**CLK2 Dual specificity protein kinase CLK2 in Homo sapiens [P49760]**

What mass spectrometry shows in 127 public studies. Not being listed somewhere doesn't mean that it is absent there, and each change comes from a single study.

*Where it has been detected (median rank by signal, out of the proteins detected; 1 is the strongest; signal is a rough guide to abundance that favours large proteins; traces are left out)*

- colon cancer cells [no. 720 of 6100 (1 study)]
- skin tumor [no. 840 of 6500 (1 study)]
- hESC-derived organoids [no. 2300 of 7200 (1 study)]
- pancreatic islets [no. 2400 of 6900 (1 study)]
- EBC-1 cells [no. 2600 of 7100 (1 study)]
- CD4+ T cells [no. 2800 of 7700 (1 study)]
- OV231 cells [no. 2700 of 7200 (1 study)]
- OPM-2 cells [no. 2900 of 8100 (1 study)]
- LP-1 cells [no. 3000 of 8100 (1 study)]
- BT-474 cells [no. 2400 of 4800 (1 study)]
- fibroblasts [no. 3100 of 7600 (1 study)]
- T47D cells [no. 2600 of 4800 (1 study)]
- SW480 cells [no. 3400 of 7200 (2 studies, 1000 to 5700)]
- IMR-90 cells [no. 3500 of 7500 (1 study)]
- BT-549 cells [no. 2800 of 4800 (1 study)]
- exocrine pancreas [no. 3500 of 6700 (1 study)]
- OV81.2 cells [no. 3600 of 7200 (1 study)]
- Hs 578T cells [no. 3300 of 5500 (1 study)]
- PEO1 cells [no. 3600 of 6300 (1 study)]
- trophectoderm-like cells [no. 4300 of 8600 (1 study)]
- D283 Med cells [no. 4500 of 9600 (1 study)]
- A2780 cells [no. 4000 of 7300 (1 study)]
- induced pluripotent stem cells [no. 4300 of 8000 (7 studies, 3200 to 6000)]
- OVCAR-3 cells [no. 4500 of 8700 (2 studies, 2500 to 6600)]
- neural progenitor cells [no. 4200 of 7500 (2 studies, 3500 to 5000)]
- prostate cancer cells [no. 4900 of 9600 (1 study)]
- MDA-MB-231 cells [no. 4400 of 7500 (2 studies, 3500 to 5200)]
- NCI-H660 cells [no. 4900 of 9500 (1 study)]
- N/TERT-1 keratinocytes [no. 4200 of 6900 (1 study)]
- DU145 cells [no. 4000 of 6000 (1 study)]
- HAP1 cells [no. 4300 of 7000 (4 studies, 2900 to 5500)]
- KCNR cells [no. 4900 of 8700 (1 study)]
- HEK293 cells [no. 4700 of 7700 (11 studies, middle half 4100 to 5300)]
- LNCaP AI cells [no. 4400 of 6700 (1 study)]
- LS1034 cells [no. 4800 of 7900 (1 study)]
- SH-SY5Y cells [no. 5100 of 9000 (4 studies, 4400 to 5700)]
- K562 cells [no. 4600 of 7300 (6 studies, 1300 to 4900)]
- HEK293T cells [no. 4800 of 7800 (11 studies, middle half 4100 to 5400)]
- iPSC-derived midbrain progenitor cells [no. 4400 of 6700 (1 study)]
- SUM159PT cells [no. 4400 of 6400 (1 study)]
- 1321N1 cells [no. 5700 of 11000 (1 study)]
- VL-17A cells [no. 4300 of 6100 (1 study)]
- lymphoma cell lines [no. 5200 of 9100 (1 study)]
- LNCaP cells [no. 5200 of 8800 (1 study)]
- Mast97 cells [no. 5200 of 8700 (1 study)]
- iPSC-derived cardiomyocytes [no. 5200 of 8800 (2 studies, 4600 to 5900)]
- MAST109 cells [no. 5300 of 8700 (1 study)]
- embryoid bodies [no. 5500 of 9500 (1 study)]
- PSN1 cells [no. 5400 of 8900 (1 study)]
- T-REx-293 cells [no. 5500 of 8900 (1 study)]
- Huh7 cells [no. 5600 of 9100 (2 studies, 4700 to 6500)]
- HMy2.C1R cells [no. 5200 of 7700 (1 study)]
- MCF-7 cells [no. 5500 of 8300 (2 studies, 5100 to 5900)]
- MD55A3 cells [no. 5300 of 7700 (1 study)]
- cultured cancer cells [no. 5600 of 8300 (1 study)]
- HCT116 cells [no. 6400 of 11000 (1 study)]
- PC-3 cells [no. 5900 of 9000 (1 study)]
- MM.1S cells [no. 5700 of 8300 (1 study)]
- U2OS cells [no. 6100 of 9300 (2 studies, 6000 to 6300)]
- MIA PaCa-2 cells [no. 6000 of 8600 (1 study)]
- LS180 cells [no. 6700 of 11000 (1 study)]
- MDA-MB-468 cells [no. 7200 of 11000 (1 study)]
- Merkel cell carcinoma xenograft tumor (Homo sapiens with Mus musculus) [no. 7200 of 11000 (1 study)]

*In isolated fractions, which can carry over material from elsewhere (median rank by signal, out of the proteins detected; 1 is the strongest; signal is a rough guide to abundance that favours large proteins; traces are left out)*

- HEK293F cells, nucleus [no. 870 of 5100 (1 study)]
- HEK293T cells, microsomes [no. 1500 of 6400 (1 study)]

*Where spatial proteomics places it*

- nucleus [U2OS cells, NCI-H1568 cells, NCI-H2009 cells, NCI-H727 cells, HEK293 cells, SGBS preadipocytes]
- nucleus, including speckles [HCC827 cells, MCF7 cells, NCI-H322 cells]

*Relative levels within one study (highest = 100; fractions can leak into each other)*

- fractions of HEK293T cells: microsomes 100, REEP5-positive ER membrane vesicles 55, whole 26
- fractions of HEK293T cells: microsomes 100, SEC61b-positive ER membrane vesicles 96, whole 32

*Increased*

- human A673 Ewing sarcoma cells | 3D culture vs 2D adherent culture, control shGFP cells | 1.4x (n=3)
- primary B cells isolated from human peripheral blood and cultured | EBV infection (2 days) vs uninfected | 1.6x (n=3)
- laser-microdissected epithelial cells from human fallopian tube lesions and high-grade serous carcinoma | invasive carcinoma vs FOXJ1-negative epithelium | 1.7x (n=6)
- human HEK293T cells | chronic heat stress 39 °C for 1 day vs 37 °C, wild type | 1.6x (n=3)
- human HEK293T cells | chronic heat stress 39 °C for 4 days vs 37 °C, wild type | 1.6x (n=3)
- human induced pluripotent stem cells 201B7 vs human dermal fibroblasts HDF1388 in culture | iPSC 201B7 vs parental dermal fibroblasts | quantified only in iPSC (n=3)
- human K029A melanoma cells | chronic BRAF-inhibitor resistant vs parental, both DMSO-treated | 1.5x (n=3)
- early-stage non-small cell lung cancer tumours | large cell neuroendocrine carcinoma vs adenocarcinoma | 1.4x (n=10)
- chromatin fraction of human U2OS cells | H2O2 (20 min) vs untreated | 1.6x (n=4)
- chromatin fraction of human U2OS cells | H2O2 (60 min) vs untreated | 2x (n=4)

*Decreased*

- human A375 melanoma cells | CR-1-31-B (10 nM, 36 h) vs DMSO | quantified only in A375 DMSO (n=4)
- human A549-ACE2 cells | SARS-CoV-2 infection (24 h) vs uninfected | 1.6x (n=2)
- human neural stem cells differentiated in culture for 14 days vs human neural stem cells in culture | 14 days of differentiation (PBS) vs undifferentiated | quantified only in undifferentiated (n=3)
- FACS-sorted erythroid cells from in vitro differentiation of human CD34+ hematopoietic stem and progenitor cells | orthochromatic stage vs polychromatophilic stage | 2.2x (n=4)
- human HCC827 lung adenocarcinoma cells | gefitinib-resistant HCC827/GR vs parental HCC827 | 1.8x (n=3)
- human HCT116 cells with auxin-inducible degron-tagged UPF1 | auxin-induced UPF1 depletion (12 h) vs DMSO | 1.6x (n=3)
- human HCT116 cells with auxin-inducible degron-tagged UPF1 | auxin-induced UPF1 depletion (15 h) vs DMSO | 2.1x (n=5)
- human HCT116 cells with auxin-inducible degron-tagged UPF1 | auxin-induced UPF1 depletion (18 h) vs DMSO | 2.6x (n=5)
- human HCT116 cells with auxin-inducible degron-tagged UPF1 | auxin-induced UPF1 depletion (24 h) vs DMSO | 4.8x (n=4)
- human HEK293 wild-type cells | hypoxia (1% O2, 1 week) vs normoxia (21% O2) | 3.7x (n=3)
- human HEK cells with inducible His-tagged SPG7 | doxycycline-induced SPG7 E409Q vs uninduced (DMSO) | 1.5x (n=5)
- CD34-positive hematopoietic stem cells from mobilized peripheral blood of healthy donors, expanded in vitro | 14 days on 3D PDMS scaffolds vs day 0 | 1.7x (n=4)
- human HMC3 microglial cells | narciclasine (24 h) vs DMSO | 2.1x (n=3)
- human HT29 colorectal cancer cells | PHD2 and GSTP1 double knockout vs control | 1.5x (n=3)
- proliferative early-passage human IMR90 lung fibroblasts | Inflachromene (5 days) vs untreated | 2.5x (n=3)
- induced hepatocytes differentiated from human iPSCs in culture vs human induced pluripotent stem cells | induced hepatocytes vs iPSCs, both control | 1.8x (n=5)
- H9 human embryonic stem cells differentiating into induced neurons by NGN2 induction | day 2 vs day 0 of neuronal differentiation | 1.3x (n=2)
- H9 human embryonic stem cells differentiating into induced neurons by NGN2 induction | day 4 vs day 0 of neuronal differentiation | 1.4x (n=2)
- H9 human embryonic stem cells differentiating into induced neurons by NGN2 induction | day 6 vs day 0 of neuronal differentiation | 1.8x (n=2)
- H9 human embryonic stem cells differentiating into induced neurons by NGN2 induction | day 8 vs day 0 of neuronal differentiation | 1.4x (n=2); this study has 2 more such comparisons
- human iPSC-derived cells carrying doxycycline-inducible NGN2, cultured feeder-free | day 7 of neuronal induction vs undifferentiated iPSCs | 1.9x (n=3)
- human iPSC-derived cells carrying doxycycline-inducible NGN2, cultured feeder-free | day 14 of neuronal induction vs undifferentiated iPSCs | 1.8x (n=3)
- human KOLF2.1J iPSCs differentiated into neurons in culture | day 7 of neuronal differentiation vs undifferentiated iPSCs | 2.3x (n=5)
- human KOLF2.1J iPSCs differentiated into neurons in culture | day 10 of neuronal differentiation vs undifferentiated iPSCs | 3.5x (n=5)
- human KOLF2.1J iPSCs differentiated into neurons in culture | day 14 of neuronal differentiation vs undifferentiated iPSCs | 4.6x (n=5)
- human KOLF2.1J iPSCs differentiated into neurons in culture | day 21 of neuronal differentiation vs undifferentiated iPSCs | 4x (n=5)
- human Ff-I01 iPSCs differentiated into hepatocyte-like cells in 2D culture | day 13 of differentiation vs day 0 iPSCs | 1.5x (n=3)
- human Ff-I01 iPSCs differentiated into hepatocyte-like cells in 2D culture | day 21 of differentiation vs day 0 iPSCs | 2.1x (n=3)
- human MCF7 breast cancer cells | tamoxifen-resistant (TAMR) vs parental, both serum-starved and unstimulated | 1.7x (n=3)
- human OVCAR3 ovarian cancer cells | wheldone (1 µM, 24 h) vs DMSO | 1.6x (n=3)
- primary proximal tubular epithelial cells cultured from human kidney | hypoxia (1% O2, 24 h) vs normoxia (20% O2, 24 h) | 1.3x (n=3)
- human SH-SY5Y neuroblastoma cells | differentiation for 10 days vs undifferentiated, wild type | 1.6x (n=3)
- human U251 glioblastoma cells under continuous temozolomide treatment | temozolomide for 6 days vs untreated | 1.8x (n=5)

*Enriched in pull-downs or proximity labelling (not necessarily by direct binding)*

- GFP pull-downs from chromatin-enriched fractions of human cells | mutant GFP-ELOF1 pull-down vs GFP alone, after UV | quantified only in ELOF1 mutant UV (n=4)
- tagged-bait pull-downs from human Flp-In T-REx 293 cells | ADAR1 p150 wild-type bait vs GFP control bait, interferon treated | quantified only in p150 WT IFN (n=3)
- pull-downs from the nuclear fraction of DSP-crosslinked human HEK293-F cells | anti-CCT3 IP vs mock IgG IP, nuclear fraction | quantified only in nucleus CCT3 (n=4)
- anti-GFP pull-downs from human HEK293T cells | GFP-PP1-NIPP1 pull-down vs GFP alone | quantified only in GFP-PP1-NIPP1 (n=3)
- native mononucleosome chromatin immunoprecipitates from human HEK293T cells | VPS72 antibody IP vs GFP antibody IP | quantified only in VPS72 IP (n=2)
- RNA-binding protein pull-downs from human Jurkat T cells co-incubated with EVs from RBE cells | EV RNA-tagged pull-down vs control, 5 h co-incubation | quantified only in EV RNA 5 h (n=3)
- probe-labelled proteins enriched by NeutrAvidin pull-down from human Jurkat cells | probe XO44 (2 µM, 1 h) vs DMSO | 9.5x (n=3)
- anti-GFP pull-downs from human MDA-MB-231 cells expressing SRSF7-GFP vs anti-GFP pull-downs from human MDA-MB-231 cells expressing GFP | SRSF7-GFP pull-down vs GFP alone, both with DMSO-free untreated cells | quantified only in SRSF7-GFP DMSO (n=4)
- XO44 probe pull-downs from human MV4-11 cells | XO44 probe vs no-probe vehicle | quantified only in Probe only (n=2)
- XO44 probe pull-downs from human MV4-11 cells | 1 µM XO44 probe vs no probe (DMSO only) | quantified only in Probe only (n=2)
- anti-FLAG pull-downs from human OVCAR5 cells | FLAG-CT45 pull-down vs FLAG alone | quantified only in FLAG-CT45 (n=3)
- pull-downs from nuclear and chromatin lysates of human THP-1 cells | CDK11 pull-down vs rabbit IgG, DMSO-treated cells | quantified only in CDK11 DMSO (n=3)

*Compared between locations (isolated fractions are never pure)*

- Homo sapiens CD4+ T cells | nucleus vs cytosol, resting cells | 1.8x higher (n=3)
- Homo sapiens HEK293F cells | nuclear fraction vs cytoplasmic fraction | quantified only in nucleus input (n=4)
- human HEK293T cells expressing cleavable epitope-tagged REEP5 | microsomes vs cell lysate | 3.8x higher (n=3)
- human HEK293T cells expressing cleavable epitope-tagged SEC61b | microsomes vs cell lysate | 3.1x higher (n=3)

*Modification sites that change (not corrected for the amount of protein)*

- S498 phosphorylation (P49760): human PANC-1 pancreatic carcinoma cells | vvDD-IL2 vaccinia virus infection vs mock | 4.1x higher (n=4)
- S50 phosphorylation (P49760): differentiated human SGBS adipocytes at day 12 vs human SGBS preadipocytes | differentiated adipocytes (solvent) vs preadipocytes | 22x higher (n=4)
- S50 phosphorylation (P49760): human pluripotent stem cells differentiating into cerebral organoids | 4 days vs 0 min of differentiation | 1.7x lower (n=4)
- S50 phosphorylation (P49760): human pluripotent stem cells differentiating into cerebral organoids | 8 days vs 0 min of differentiation | 2x lower (n=4)
- S58 phosphorylation (P49760): human OVCAR-8 ovarian cancer cells | brigatinib (2.5 µM, 24 h) vs untreated | 3.1x higher (n=3)
- S58 phosphorylation (P49760): human pluripotent stem cells differentiating into cerebral organoids | 1 day vs 0 min of differentiation | 1.6x lower (n=4)
- S58 phosphorylation (P49760): human pluripotent stem cells differentiating into cerebral organoids | 4 days vs 0 min of differentiation | 2.6x lower (n=4)
- S58 phosphorylation (P49760): human pluripotent stem cells differentiating into cerebral organoids | 8 days vs 0 min of differentiation | 3x lower (n=4)
- S98 phosphorylation (P49760): human OVCAR-8 ovarian cancer cells | brigatinib (2.5 µM, 24 h) vs untreated | 1.9x higher (n=3)